# Caenorhabditis elegans CELE_Y41E3.1 (Sulfatase domain-containing protein)

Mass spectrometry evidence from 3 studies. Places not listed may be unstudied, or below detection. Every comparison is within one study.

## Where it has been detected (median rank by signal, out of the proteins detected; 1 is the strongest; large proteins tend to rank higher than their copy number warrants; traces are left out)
- whole animal | no. 1900 of 4300 (1 study)
- young adult | no. 2300 of 5400 (1 study)

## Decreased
- whole L1 larvae of Caenorhabditis elegans (wild type N2); UV-B (60 mJ/cm2, 6 h) vs mock treatment: 2.5× (n=5)
- whole L1 larvae of Caenorhabditis elegans lin-52(n771) mutants; UV-B (60 mJ/cm2, 6 h) vs mock treatment: 2.5× (n=5)